## Plasma amino acids in normal-weight children with and without fatty liver

Fasting plasma from normal-weight children and adolescents with fatty liver on ultrasound (lean NAFLD) was compared with plasma from normal-weight peers without steatosis. Amino acids and biogenic amines were quantified by targeted LC-MS after phenyl isothiocyanate derivatization. Lean NAFLD is of interest because liver fat here occurs without the excess body weight that usually accompanies it.

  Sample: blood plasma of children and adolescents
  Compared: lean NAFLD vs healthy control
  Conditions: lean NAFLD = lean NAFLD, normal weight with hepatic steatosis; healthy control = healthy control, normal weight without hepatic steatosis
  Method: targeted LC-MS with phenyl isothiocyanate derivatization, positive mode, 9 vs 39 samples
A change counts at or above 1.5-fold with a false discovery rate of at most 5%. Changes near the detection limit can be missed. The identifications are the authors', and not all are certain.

Of 33 compounds tested, 1 was higher and none lower in “lean NAFLD” than in “healthy control”.

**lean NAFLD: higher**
Glutamic acid: 1.8-fold, 9/9 agree.

Glutamate rises about 1.8-fold. Higher plasma glutamate is a recognised correlate of liver fat and insulin resistance. The rise comes mostly from a few individuals, and glutamate can also leak from blood cells if processing is delayed.